## ATP-citrate synthase (ACLY) in Macaca fascicularis

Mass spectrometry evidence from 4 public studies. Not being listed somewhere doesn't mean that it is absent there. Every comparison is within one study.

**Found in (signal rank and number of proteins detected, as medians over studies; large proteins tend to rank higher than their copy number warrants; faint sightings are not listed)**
- spinal cord: no. 160 of 5200 (1 study)
- cerebral cortex: no. 480 of 5300 (1 study)
- sperm: no. 260 of 1500 (1 study)
- liver: no. 2500 of 4300 (1 study)

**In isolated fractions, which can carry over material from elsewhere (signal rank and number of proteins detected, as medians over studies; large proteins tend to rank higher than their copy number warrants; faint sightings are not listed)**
- cerebral cortex, synaptosomes: no. 910 of 7900 (1 study)